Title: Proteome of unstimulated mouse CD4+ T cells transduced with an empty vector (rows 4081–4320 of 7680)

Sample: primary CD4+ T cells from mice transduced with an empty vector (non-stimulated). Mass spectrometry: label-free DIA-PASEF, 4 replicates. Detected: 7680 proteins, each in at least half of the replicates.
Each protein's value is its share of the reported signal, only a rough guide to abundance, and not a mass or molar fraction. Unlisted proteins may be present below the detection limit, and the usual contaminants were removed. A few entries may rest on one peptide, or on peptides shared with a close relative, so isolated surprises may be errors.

4081. Ate1  27 ppm
4082. Ercc4  27 ppm
4083. Tex264  27 ppm
4084. Fbxo6  27 ppm
4085. Nsun4  27 ppm
4086. Mbnl3  27 ppm
4087. Crot  27 ppm
4088. Rhbdd1  27 ppm
4089. Cdca2  27 ppm
4090. Vezf1  27 ppm
4091. Snx15  27 ppm
4092. Ttc5  27 ppm
4093. Gatd1  27 ppm
4094. Tacc1  27 ppm
4095. Hbs1l  27 ppm
4096. Alkbh3  27 ppm
4097. Dennd11  27 ppm
4098. Cbll1  27 ppm
4099. Actr5  27 ppm
4100. Arid1b  27 ppm
4101. Lpp  27 ppm
4102. Fam20b  27 ppm
4103. Lrba  27 ppm
4104. Pisd  27 ppm
4105. Esco2  27 ppm
4106. Ccz1  27 ppm
4107. Sgpp1  27 ppm
4108. Ecsit  27 ppm
4109. Cwf19l2  27 ppm
4110. Cryz  27 ppm
4111. Kat8  27 ppm
4112. Pxn  27 ppm
4113. Cetn3  27 ppm
4114. Cnot6l  27 ppm
4115. Parp10  27 ppm
4116. Fam210a  27 ppm
4117. Dnajc15  27 ppm
4118. Man2c1  27 ppm
4119. Cyb5r1  27 ppm
4120. Rilpl2  27 ppm
4121. Vtn  27 ppm
4122. Top3b  27 ppm
4123. Fbxo22  27 ppm
4124. Fmc1  27 ppm
4125. Ipo8  27 ppm
4126. Prrc1  27 ppm
4127. Golga2  27 ppm
4128. Med1  27 ppm
4129. Spty2d1  27 ppm
4130. Erlin1  27 ppm
4131. Lclat1  27 ppm
4132. Eif4g3  27 ppm
4133. Chchd6  27 ppm
4134. Pon2  27 ppm
4135. Serinc3  27 ppm
4136. Eif4e3  27 ppm
4137. Trmt1  26 ppm
4138. Foxred1  26 ppm
4139. Ube4a  26 ppm
4140. Txndc9  26 ppm
4141. Thbs1  26 ppm
4142. Pik3r4  26 ppm
4143. Tmco6  26 ppm
4144. Zwilch  26 ppm
4145. Cenpe  26 ppm
4146. Kdm5b  26 ppm
4147. Usp48  26 ppm
4148. Brsk2  26 ppm
4149. Ctsw  26 ppm
4150. Q80X32 – UPF0461 protein C5orf24 homolog  26 ppm
4151. Cnpy3  26 ppm
4152. Erich1  26 ppm
4153. Tusc3  26 ppm
4154. Gripap1  26 ppm
4155. Kif20b  26 ppm
4156. Stx18  26 ppm
4157. Cog8  26 ppm
4158. Acsl3  26 ppm
4159. Tgfbi  26 ppm
4160. Pacsin1  26 ppm
4161. Itk  26 ppm
4162. Endog  26 ppm
4163. Irak4  26 ppm
4164. Ift140  26 ppm
4165. Esf1  26 ppm
4166. Unc45a  26 ppm
4167. Arhgef7  26 ppm
4168. Reep3  26 ppm
4169. Ints14  26 ppm
4170. Bcl2l11  26 ppm
4171. Alg2  26 ppm
4172. Vrk2  26 ppm
4173. Pex11b  26 ppm
4174. Nqo2  26 ppm
4175. Scyl1  26 ppm
4176. Col3a1  26 ppm
4177. Gnb4  26 ppm
4178. Bid  26 ppm
4179. Wdr4  26 ppm
4180. Kansl1  26 ppm
4181. Qtrt2  26 ppm
4182. Prmt3  26 ppm
4183. Znf740  26 ppm
4184. Sdcbp  26 ppm
4185. Tapt1  26 ppm
4186. Elovl1  26 ppm
4187. Q8K039 – Uncharacterized protein KIAA1143 homolog  26 ppm
4188. Stambpl1  26 ppm
4189. Senp7  26 ppm
4190. Ptprj  26 ppm
4191. Chek1  26 ppm
4192. Ttc33  26 ppm
4193. Myo5a  26 ppm
4194. Dennd1a  26 ppm
4195. Ascc3  26 ppm
4196. Taf6  26 ppm
4197. Selenok  26 ppm
4198. Spag9  26 ppm
4199. Lhfpl4  26 ppm, detected in 2 of 4
4200. Vps35l  26 ppm
4201. Tnfaip8l1  26 ppm
4202. Rfk  26 ppm
4203. Zfp280d  26 ppm
4204. Gm5414  26 ppm
4205. Agpat5  26 ppm
4206. Trafd1  26 ppm
4207. Use1  26 ppm
4208. Aldh1b1  26 ppm
4209. Aph1a  26 ppm
4210. Tmem87a  26 ppm
4211. Traf2  26 ppm
4212. Ndufaf4  26 ppm
4213. Cyfip1  26 ppm
4214. C1d  26 ppm
4215. Sars2  26 ppm
4216. Swi5  26 ppm
4217. Ntpcr  26 ppm
4218. Exoc8  26 ppm
4219. Lrrc57  25 ppm
4220. Psrc1  25 ppm
4221. Mthfsl  25 ppm
4222. Pcnt  25 ppm
4223. Rsbn1  25 ppm
4224. Tut1  25 ppm
4225. Sgsh  25 ppm
4226. Mtatp8  25 ppm
4227. H2-Q4  25 ppm
4228. Washc5  25 ppm
4229. Mios  25 ppm
4230. Aldh7a1  25 ppm
4231. Smn1  25 ppm
4232. Stat2  25 ppm
4233. Polr2d  25 ppm
4234. Csnk1d  25 ppm
4235. Stard3nl  25 ppm
4236. Zfp362  25 ppm
4237. Pik3c3  25 ppm
4238. Rbm19  25 ppm
4239. Ccdc137  25 ppm
4240. Mgat2  25 ppm
4241. Vps51  25 ppm
4242. Rbfa  25 ppm
4243. Map4k2  25 ppm
4244. Rabl6  25 ppm
4245. Inf2  25 ppm
4246. Ube2o  25 ppm
4247. Man1a2  25 ppm
4248. Ggps1  25 ppm
4249. Slc4a2  25 ppm
4250. Uba5  25 ppm
4251. Cpt1a  25 ppm
4252. Sde2  25 ppm
4253. Fahd2a  25 ppm
4254. Sephs2  25 ppm
4255. Fbxl8  25 ppm
4256. Cog3  25 ppm
4257. Zfp953  25 ppm
4258. Arhgef18  25 ppm
4259. Hspa4l  25 ppm
4260. Leng1  25 ppm
4261. Tdp1  25 ppm
4262. Uprt  25 ppm
4263. Tyw1  25 ppm
4264. Farp1  25 ppm
4265. Clptm1l  25 ppm
4266. Ppp2r2d  25 ppm
4267. Znhit6  25 ppm
4268. Alkbh6  25 ppm
4269. Maea  25 ppm
4270. Rabgap1  25 ppm
4271. Abitram  25 ppm
4272. Ttc13  25 ppm
4273. Fbxo3  25 ppm
4274. Exoc5  25 ppm
4275. Ecm1  25 ppm
4276. Mon2  25 ppm
4277. Ube2j1  25 ppm
4278. Cutc  25 ppm
4279. Rab19  25 ppm
4280. Atg5  25 ppm
4281. Setd7  25 ppm
4282. Pphln1  25 ppm
4283. Zfand2b  25 ppm
4284. Tango2  25 ppm
4285. Nabp1  25 ppm
4286. Selenoi  25 ppm
4287. Rprd1a  25 ppm
4288. Adat2  25 ppm
4289. Heatr6  25 ppm
4290. Etnk1  25 ppm
4291. Zfpl1  25 ppm
4292. Pithd1  25 ppm
4293. Champ1  25 ppm
4294. Znf668  25 ppm
4295. Ankle2  25 ppm
4296. Ctdsp1  25 ppm
4297. Slc28a2  25 ppm
4298. Mvb12a  25 ppm
4299. Ldb1  24 ppm
4300. Gfm2  24 ppm
4301. Myh10  24 ppm
4302. Bst2  24 ppm
4303. Ddx31  24 ppm
4304. Flad1  24 ppm
4305. Adar  24 ppm
4306. Polr1a  24 ppm
4307. Ell  24 ppm
4308. Lrrfip2  24 ppm
4309. Taf7  24 ppm
4310. Slc12a4  24 ppm
4311. Smad3  24 ppm
4312. Ift27  24 ppm
4313. Saal1  24 ppm
4314. Galnt12  24 ppm
4315. Ccdc167  24 ppm
4316. Ndufa3  24 ppm
4317. Washc1  24 ppm
4318. Gemin6  24 ppm
4319. Sap30  24 ppm
4320. Bad  24 ppm